## LRWD1, Leucine-rich repeat and WD repeat-containing protein 1, Gallus gallus

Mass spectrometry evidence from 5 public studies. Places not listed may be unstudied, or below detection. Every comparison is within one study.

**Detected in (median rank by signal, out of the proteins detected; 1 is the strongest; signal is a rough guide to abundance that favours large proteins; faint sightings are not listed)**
- chondrogenic micromass culture: rank 910 of 5900 (1 study)
- midbrain: rank 1400 of 5800 (1 study)
- brain: rank 1800 of 6300 (1 study)
- DT40 cells: rank 1900 of 4100 (1 study)
- bursa of Fabricius (Gallus gallus with Reticuloendotheliosis virus): rank 3100 of 5600 (1 study)

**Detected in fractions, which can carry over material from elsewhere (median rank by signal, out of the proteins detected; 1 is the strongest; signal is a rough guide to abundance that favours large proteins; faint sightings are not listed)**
- DT40 cells, chromatin: rank 900 of 4200 (1 study)

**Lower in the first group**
- chondrogenic micromass cultures from chicken embryonic limb bud chondroprogenitor cells | day 15 vs day 1 of chondrogenic culture | 2.3x (n=3)